Zymomonas mobilis ZMO0449 – Ancillary SecYEG translocon subunit/Cell division coordinator CpoB TPR domain-containing protein

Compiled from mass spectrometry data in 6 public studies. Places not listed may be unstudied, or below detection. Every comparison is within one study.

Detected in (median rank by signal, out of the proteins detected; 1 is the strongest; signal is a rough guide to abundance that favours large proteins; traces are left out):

* cultured cells — rank 310 of 1500 (6 studies, 300 to 460)

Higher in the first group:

* Zymomonas mobilis ZM4 cells grown in rich medium with glucose; aerobic vs anaerobic growth, rich medium, growth phase: 1.5-fold (n=3)
* Zymomonas mobilis ZM4 cells grown in rich medium with glucose; aerobic vs anaerobic growth, rich medium, stationary phase: 1.8-fold (n=3)